Glutamate-rich WD repeat-containing protein 1 (Grwd1) in Mus musculus

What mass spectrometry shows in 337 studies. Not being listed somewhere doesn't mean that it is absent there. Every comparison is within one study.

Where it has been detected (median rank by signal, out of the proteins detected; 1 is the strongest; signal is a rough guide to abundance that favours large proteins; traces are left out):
* CGR8 cells: no. 750 of 6000 (1 study)
* activated B cells: no. 1000 of 7800 (2 studies, 390 to 1600)
* gastruloids: no. 900 of 5000 (1 study)
* hepatoma cells: no. 1200 of 8600 (1 study)
* mammary tumor cells: no. 690 of 2700 (1 study)
* spermatocytes: no. 1100 of 7000 (1 study)
* Pfa1 embryonic fibroblasts: no. 780 of 2800 (1 study)
* J774A.1 cells: no. 1200 of 5900 (1 study)
* pancreatic cancer cells: no. 1400 of 7100 (1 study)
* Hepa 1-6 cells: no. 1300 of 6100 (2 studies)
* retinal progenitor cells: no. 1200 of 4700 (1 study)
* mIMCD-3 cells: no. 1300 of 5100 (2 studies, 1100 to 1400)
* muscle stem cells: no. 1500 of 6900 (1 study)
* LM3 cells: no. 1400 of 5800 (1 study)
* pluripotent stem cells: no. 1500 of 7000 (1 study)
* BMA3.1A7 cells: no. 1400 of 5500 (1 study)
* spermatogonia: no. 1400 of 5900 (2 studies, 1200 to 1700)
* embryo: no. 1400 of 5700 (1 study)
* naive CD4+ T cells: no. 1300 of 4500 (1 study)
* head: no. 1500 of 5800 (1 study)
* activated T cells: no. 930 of 2300 (1 study)
* embryonic stem cells: no. 1400 of 4900 (26 studies, middle half 1200 to 1700)
* blood progenitor cells: no. 1800 of 8300 (1 study)
* neuroblastoma tumor: no. 1800 of 8200 (2 studies, 1600 to 2000)
* kidney medullary cells: no. 1300 of 4200 (1 study)
* IMG microglial cells: no. 1800 of 7700 (2 studies, 1600 to 1900)
* small cell lung cancer cells: no. 1600 of 5700 (1 study)
* immortalized macrophages: no. 1500 of 4900 (1 study)
* iKras PDAC cells: no. 1500 of 5100 (1 study)
* somites: no. 1900 of 7500 (1 study)
* N9 microglia: no. 1700 of 6300 (1 study)
* anterior presomitic mesoderm: no. 1900 of 7500 (1 study)
* embryonic fibroblasts: no. 1700 of 5900 (22 studies, middle half 1400 to 2100)
* posterior presomitic mesoderm: no. 1900 of 7400 (1 study)
* ML-1 cells: no. 1800 of 7000 (1 study)
* CT26 cells: no. 1000 of 2100 (1 study)
* Hoxb8-FL cells: no. 1100 of 2600 (1 study)
* CD8+ T cells: no. 1800 of 6500 (15 studies, middle half 1400 to 2300)
* cytotoxic T cells: no. 1900 of 6600 (5 studies, 1400 to 1900)
* preCFU-E bone marrow progenitors: no. 1600 of 4400 (1 study)
* muscle satellite cells: no. 1200 of 2700 (1 study)
* pancreatic cancer organoids: no. 1700 of 5100 (1 study)
* Neuro-2a cells: no. 2100 of 6900 (3 studies, 1600 to 2100)
* Ba/F3 cells: no. 1700 of 4900 (3 studies, 1200 to 2100)
* pre-B cells: no. 1400 of 3100 (1 study)
* spinal cord stem cell cultures: no. 2200 of 7700 (1 study)
* fibroblasts: no. 2100 of 6400 (2 studies, 1200 to 2900)
* T cells: no. 2100 of 6800 (2 studies, 1800 to 2500)
* immortalized bone marrow-derived macrophages: no. 1700 of 4400 (5 studies, 750 to 2300)
* NIH-3T3 cells: no. 1800 of 4900 (7 studies, 1300 to 2700)
* primary myoblasts: no. 1900 of 5000 (2 studies, 1600 to 2100)
* blastocyst: no. 1800 of 4400 (3 studies, 1200 to 2300)
* intestinal organoids: no. 1900 of 5300 (2 studies, 1400 to 2500)
* lung tumor: no. 2000 of 5500 (1 study)
* spleen T cells: no. 1600 of 3300 (1 study)
* NSC-34 cells: no. 2200 of 6300 (1 study)
* NCU10K cells: no. 1600 of 3600 (1 study)
* granulosa cells: no. 1600 of 3200 (1 study)
* naive CD8+ T cells: no. 1900 of 4700 (2 studies, 1300 to 2500)
* morula: no. 1800 of 4300 (2 studies, 1400 to 2300)
* preMegE bone marrow progenitors: no. 1800 of 4200 (1 study)
* bone marrow pro/pre-B cells: no. 1800 of 4200 (1 study)
* CLU177 cells: no. 1800 of 4100 (1 study)
* Hoxb8 progenitor cells: no. 2000 of 4800 (1 study)
* spinal cord neural stem cells: no. 2100 of 5400 (1 study)
* MH22a cells: no. 2300 of 6300 (1 study)
* activated CD4+ T cells: no. 2000 of 4600 (2 studies, 1800 to 2200)
* AML12 cells: no. 1900 of 4100 (3 studies, 970 to 2300)
* B16 cells: no. 2200 of 5600 (1 study)
* B cells: no. 2300 of 6000 (3 studies, 2000 to 3000)
* skeletal muscle: no. 2400 of 6500 (3 studies, 1300 to 2900)
* RIL-175 cells: no. 1300 of 1900 (1 study)
* C2C12 cells: no. 2400 of 6100 (2 studies, 2100 to 2600)
* lymph node T cells: no. 2600 of 7000 (1 study)
* round spermatids: no. 2400 of 6100 (2 studies)
* RAW264.7 cells: no. 2200 of 5300 (3 studies, 1600 to 2900)
* E0771 cells: no. 2400 of 6000 (1 study)
* cancer-associated fibroblasts: no. 2300 of 5500 (1 study)
* hematopoietic progenitor cells: no. 2600 of 6600 (1 study)
* AML cells: no. 2400 of 5600 (1 study)
* BV-2 cells: no. 2500 of 6200 (3 studies, 2200 to 3700)
* pancreatic epithelial cells: no. 2300 of 5400 (1 study)
* CD4+ T cells: no. 2700 of 7100 (7 studies, 1500 to 4000)
* bone marrow: no. 2800 of 7600 (2 studies, 2200 to 3400)
* KPK cells: no. 1900 of 3700 (1 study)
* MEF cells: no. 2300 of 5100 (1 study)
* thymus: no. 2900 of 7800 (3 studies, 2000 to 3600)
* fetal liver HSPCs: no. 2000 of 3800 (1 study)
* calvarial osteoblasts: no. 2300 of 4800 (1 study)
* MPC3 cells: no. 1700 of 2500 (1 study)
* lens: no. 1900 of 3200 (1 study)
* bEnd.3 cells: no. 2400 of 5300 (2 studies, 1700 to 3200)
* neocortex: no. 2400 of 5100 (1 study)
* LLC cells: no. 2500 of 5500 (1 study)
* T-cell blasts: no. 2200 of 4100 (1 study)
* embryo head: no. 2900 of 7400 (1 study)
* hematopoietic stem cells: no. 2400 of 5100 (2 studies, 950 to 3900)
* neural stem cells: no. 2200 of 4000 (3 studies, 470 to 2200)
* MutuDC cells: no. 2800 of 6400 (1 study)
* primary hepatocytes: no. 2400 of 4900 (2 studies, 1900 to 2900)
* lung adenocarcinoma cells: no. 2600 of 5500 (1 study)
* B16-F10 cells: no. 3000 of 7400 (1 study)
* jejunum: no. 2900 of 6700 (2 studies, 2300 to 3500)
* lung fibroblasts: no. 3000 of 7100 (1 study)
* osteoclasts: no. 2100 of 3400 (1 study)
* tenocytes: no. 2800 of 6200 (1 study)
* intestinal epithelial cells: no. 3100 of 7300 (1 study)
* lineage-negative bone marrow cells: no. 2300 of 4000 (1 study)
* RAW264.7 cells (Mus musculus with Streptococcus suis): no. 1900 of 2800 (1 study)
* Th17 cells: no. 2000 of 3100 (1 study)
* colon epithelium (Mus musculus with Citrobacter rodentium): no. 2900 of 6300 (1 study)
* ovary: no. 3100 of 6900 (2 studies, 2500 to 3600)
* Pfa1 cells: no. 2400 of 4100 (1 study)
* C2C12 myotubes: no. 2700 of 5400 (2 studies, 2400 to 3100)
* testis: no. 3400 of 7800 (4 studies, 2900 to 4400)
* liver sinusoidal endothelial cells: no. 3100 of 6500 (1 study)
* macrophages: no. 2800 of 5500 (2 studies, 2000 to 3700)
* Y1 cells: no. 2300 of 3400 (1 study)
* KP-1 cells: no. 2400 of 3600 (1 study)
* diaphragm: no. 3100 of 6100 (1 study)
* marginal zone B cells: no. 2800 of 4900 (1 study)
* splenic marginal zone B cells: no. 2800 of 4900 (1 study)
* pericytes: no. 2900 of 5000 (1 study)
* bone marrow-derived macrophages: no. 3200 of 6200 (7 studies, 2400 to 4200)
* spleen: no. 3500 of 7500 (9 studies, middle half 3000 to 3800)
* spleen B cells: no. 3200 of 5900 (2 studies, 3100 to 3200)
* activated splenocytes: no. 2900 of 5000 (1 study)
* microglia: no. 3300 of 6300 (7 studies, 1500 to 6000)
* pancreas: no. 3600 of 7400 (2 studies, 3500 to 3800)
* small intestine epithelium: no. 2800 of 4200 (2 studies, 2300 to 3300)
* epididymal white adipose tissue: no. 3500 of 6700 (2 studies, 2600 to 4500)
* left ventricle: no. 3000 of 4800 (1 study)
* γδT17 cells: no. 3400 of 6100 (1 study)
* cardiac outflow tract: no. 3400 of 6200 (1 study)
* small intestine: no. 3400 of 6000 (2 studies, 2700 to 4000)
* peritoneal macrophages: no. 3600 of 6800 (1 study)
* cortical astrocytes: no. 3600 of 6500 (1 study)
* distal colon: no. 3400 of 6000 (1 study)
* paw skin: no. 3700 of 6900 (2 studies, 3700 to 3800)
* mast cells: no. 3600 of 6600 (1 study)
* spinal cord macrophages: no. 4100 of 8400 (1 study)
* intestine: no. 4000 of 7800 (2 studies, 3700 to 4300)
* Th2 cells: no. 3900 of 7200 (2 studies, 3000 to 4900)
* liver: no. 3700 of 6400 (28 studies, middle half 3200 to 4500)
* colon epithelial cells: no. 3900 of 6800 (3 studies, 1400 to 3900)
* embryonic cerebral cortex: no. 3700 of 6200 (2 studies, 2900 to 4500)
* splenic red pulp macrophages: no. 3800 of 6400 (1 study)
* proximal colon: no. 3700 of 5900 (1 study)
* cortical neurons: no. 3700 of 5900 (4 studies, 2600 to 4300)
* cortical neurons (Mus musculus with West Nile virus): no. 3400 of 4800 (1 study)
* heart: no. 3700 of 6000 (2 studies, 2900 to 4600)
* ileum: no. 3800 of 6100 (1 study)
* stomach: no. 4300 of 7700 (3 studies, 4000 to 4800)
* mini-oocytes: no. 3800 of 6000 (1 study)
* nucleus accumbens: no. 3600 of 5400 (1 study)
* colon: no. 4600 of 8800 (3 studies, 3100 to 4900)
* hepatocytes: no. 4200 of 7100 (2 studies, 3400 to 5000)
* kidney: no. 4300 of 7400 (5 studies, 2300 to 6500)
* brown adipose tissue: no. 3900 of 6000 (3 studies, 3200 to 4700)
* subcutaneous white adipose tissue: no. 4200 of 6900 (2 studies, 3800 to 4500)
* visceral adipose tissue: no. 4700 of 8700 (1 study)
* gonadal white adipocytes: no. 4500 of 7600 (1 study)
* lung: no. 4600 of 8200 (6 studies, 2600 to 6100)
* subcutaneous adipose tissue: no. 4800 of 8700 (1 study)
* gonadal adipose tissue: no. 4200 of 6400 (1 study)
* kidney glomerulus: no. 4900 of 8800 (1 study)
* bone marrow inflammatory monocytes: no. 4300 of 6700 (1 study)
* brain: no. 4700 of 7800 (3 studies, 3800 to 6700)
* forearm bone: no. 4300 of 6400 (1 study)
* hippocampal neurons: no. 4700 of 7300 (2 studies, 4600 to 4800)
* large intestine: no. 4700 of 7300 (1 study)
* thoracic aorta: no. 5000 of 7900 (1 study)
* cultured microglia: no. 4800 of 7000 (1 study)
* striatum: no. 5700 of 8800 (1 study)
* cerebral cortex: no. 5400 of 7700 (2 studies, 4700 to 6000)
* glomeruli: no. 6300 of 9700 (1 study)

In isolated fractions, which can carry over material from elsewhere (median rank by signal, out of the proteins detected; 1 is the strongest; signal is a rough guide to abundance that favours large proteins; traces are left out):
* embryonic stem cells, nucleus: no. 780 of 5400 (2 studies, 740 to 810)
* pluripotent stem cells, chromatin: no. 840 of 5600 (1 study)
* iKras PDAC cells, RNA-bound proteins (OOPS interface): no. 630 of 2600 (1 study)
* embryonic fibroblasts, chromatin gradient fraction 4: no. 540 of 1900 (1 study)
* embryonic stem cells, nuclear extract: no. 720 of 3200 (2 studies, 640 to 790)
* embryonic stem cells, chromatin: no. 850 of 4200 (3 studies, 470 to 910)
* embryonic stem cells, mitotic chromosomes: no. 750 of 3100 (1 study)
* C2C12 cells, nucleus: no. 1100 of 5800 (1 study)
* embryonic stem cells, cytosol: no. 940 of 3300 (1 study)
* epiblast stem cells, chromatin: no. 1100 of 4000 (1 study)
* stem cells, chromatin: no. 1200 of 4600 (1 study)
* bone marrow, cytoplasm: no. 1800 of 7300 (1 study)

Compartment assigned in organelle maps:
* nucleus: liver, RAW264.7 cells
* cytosol (UniProt gives nucleus and nucleolus): RAW264.7 cells

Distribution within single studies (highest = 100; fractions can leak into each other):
* blastocyst 100, morula 87, 8-cell embryo 64, 4-cell embryo 46, down to MII oocytes 19
* BV-2 cells 100, microglia 40, cultured microglia 13

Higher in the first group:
* primary B cells from mouse lymph nodes, activated in culture; LPS + IL-4 stimulation vs naive: 5.7x (n=3)
* primary B cells from mouse lymph nodes; activated vs naive: 2.2x (n=3)
* CD19+ B cells sorted from lymph nodes of adult C57BL/6 mice; LPS and IL-4 (24 h) vs naive: 2.7x (n=3)
* B cells purified from lymph nodes of adult C57BL/6 mice; anti-CD40 (40 h) vs naive: 2x (n=3)
* B cells purified from lymph nodes of adult C57BL/6 mice; anti-CD40 + IL-4 (40 h) vs naive: 2.8x (n=3)
* B cells purified from lymph nodes of adult C57BL/6 mice; anti-IgM (40 h) vs naive: 2.9x (n=3)
* B cells purified from lymph nodes of adult C57BL/6 mice; anti-IgM + anti-CD40 (40 h) vs naive: 3.8x (n=3); this study has 2 more such comparisons
* primary CD4+ T cells from mice transduced with an empty vector; CD3/CD28 activation for 24 h vs non-stimulated, empty vector: 1.5x (n=4)
* primary CD4+ T cells from mice transduced with an empty vector; CD3/CD28 activation for 48 h vs non-stimulated, empty vector: 1.5x (n=4)
* CD8+ T cells from wild-type mice; CD3/CD28 stimulation for 48 h vs not stimulated, Foxk1 knockout: 1.9x (n=4)
* EpCAM+ colonic epithelial cells sorted from distal colon of C57BL/6 mice; wild-type C. rodentium-attached cells (6 dpi) vs uninfected: 1.8x (n=3)
* EpCAM+ colonic epithelial cells sorted from distal colon of C57BL/6 mice; CRM12 C. rodentium-attached cells (6 dpi) vs uninfected: 1.6x (n=3)
* mouse embryonic fibroblasts and early iPSC colonies during reprogramming with Yamanaka factors; day 3 vs day 0 of reprogramming, wild-type: 1.7x (n=3)
* mouse embryonic fibroblasts and early iPSC colonies during reprogramming with Yamanaka factors; day 3 vs day 0 of reprogramming, CYLD-deficient: 1.6x (n=3)
* heart tissue of mice; heterozygous Chchd10 mutant knock-in vs wild type: 1.4x (n=4)
* inguinal white adipose tissue of adult male C57BL/6J mice; high-fat diet-induced obesity vs chow-fed control: 1.9x (n=5)
* intestinal epithelial cells isolated from the colon of mice; wild-type Citrobacter rodentium infection vs uninfected: 1.4x (n=2)
* liver of mice; advanced NASH (fibrotic) vs normal: 1.9x (n=8)
* liver of mice; liver-specific Lonp1 knockout vs wild type: 1.9x (n=3)
* oocyte-like cells (mini-oocytes) induced in culture from mouse embryonic stem cells vs fully grown oocytes collected from ovaries of mice; 4F mini-oocytes (day 21) vs in vivo fully grown oocytes: 2.5x (n=3)
* oocyte-like cells (mini-oocytes) induced in culture from mouse embryonic stem cells vs fully grown oocytes collected from ovaries of mice; 8F mini-oocytes (day 21) vs in vivo fully grown oocytes: 2.2x (n=3)
* naive CD4+ T cells purified from spleens of mice; 24 h activation with anti-CD3/CD28 vs resting, young mice: 6.2x (n=3)

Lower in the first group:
* splenic follicular B cells from mice, sorted and activated in culture with anti-IgM and IL-4 for 24 h; Myc knockout vs control: 1.8x (n=3)
* biceps femoris muscle of young mice; voluntary wheel running vs sedentary, male mice at ZT4: 1.9x (n=3)
* single pre-implantation mouse embryos; mTOR inhibitor (5 days) vs normal E4.5: 1.5x (n=4)
* membrane fraction of bone marrow cells from INR leukemic mice co-cultured with bone marrow endothelial cells; Compound 27 Elovl1 inhibitor (7 days) vs vehicle: 2.1x (n=3)
* brain of C57BL/6J mice; 4 weeks vs 1 week of age: 1.9x (n=9)
* EpCAM+ colonic epithelial cells sorted from distal colon of C57BL/6 mice; C. rodentium-attached vs non-attached cells, CRM12 infection at 6 dpi: 1.5x (n=3)
* neutrophils differentiated from mouse Hoxb8 cells for 4 days vs mouse Hoxb8 cell-derived progenitors, before differentiation; day 4 neutrophils vs day 0 progenitors, control cells: 2.8x (n=3)
* mini-gut organoids grown from mouse Lgr5+ intestinal stem cells in Matrigel; differentiated enterocyte-like state (Wnt inhibition with IWP-2) vs crypt-like state (Wnt stimulation with CHIR99021): 2.7x (n=3)
* mini-gut organoids grown in Matrigel from mouse Lgr5+ intestinal stem cells; differentiated (Wnt inhibition, IWP-2) vs crypt-like (Wnt stimulation, CHIR99021): 2.7x (n=3)
* kidney of C57BL/6J mice; 4 weeks vs 1 week of age: 1.9x (n=10)
* purified monocytic myeloid-derived suppressor cells differentiated ex vivo from bone marrow of C57BL/6 mice vs ex vivo differentiated bone marrow-derived myeloid cells of C57BL/6 mice cultured in B16F0-MCSF conditioned medium; monocytic MDSC vs TAM: 17x (n=3)
* mouse NIH-3T3 fibroblasts; valinomycin with oleic acid vs valinomycin alone: 1.9x (n=3)
* oocytes isolated from mouse ovaries; postnatal day 15 vs day 10: 2x (n=6)
* primary myoblasts isolated from mouse gastrocnemius muscle and expanded in culture; ERK inhibitor (24 h) vs DMSO: 1.6x (n=3)

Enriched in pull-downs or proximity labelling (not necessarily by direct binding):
* nuclear extracts of mouse embryonic stem cells incubated with beads; Klf2 pull-down vs control pull-down: 2.5x (n=2, technical repeats)
* phagosome lumen proximity-labeling pull-downs from immortalized mouse bone marrow-derived macrophages; HRP-coated E. coli phagosome labeling vs unlabeled E. coli control: quantified only in HRP E. coli (n=3)
* streptavidin pull-downs with biotinylated RNA oligonucleotides from lysate of mouse NSC-34 cells; Biotin-pd7SK pull-down vs scrambled Biotin-scr control: 5.5x (n=3)
* anti-FLAG pull-downs from nuclear extracts of mouse P19 cells expressing Trnp1; FLAG-Trnp1 pull-down vs untagged Trnp1 control: 5.1x (n=3)

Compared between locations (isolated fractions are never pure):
* extracellular vesicles from mouse 4T1 breast cancer cells; MoVes vs small EVs: 3.9x lower (n=3)
* Mus musculus nuclear extract; lung vs liver, ZT7: 1.9x lower (n=3)
* Mus musculus; pDC vs cDC2: 2.3x lower (n=4)
* Mus musculus T-cell blasts; TIS vs parental cell lysate: 8.6x lower (n=3)
* Mus musculus T-cell blasts; TIS vs parental cell lysate: 38x lower (n=3)
* Mus musculus T-cell blasts; exosomes vs parental cell lysate: 1.8x lower (n=3)

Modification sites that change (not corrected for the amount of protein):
* S119 and/or S122 phosphorylation (Q810D6): mouse 3T3-L1 adipocytes differentiated in culture; dexamethasone vs untreated, both insulin-stimulated: 1.5x higher (n=4)
* S119 and/or S122 phosphorylation (Q810D6): mouse 3T3-L1 adipocytes differentiated in culture; dexamethasone vs untreated, both unstimulated: 1.8x higher (n=4)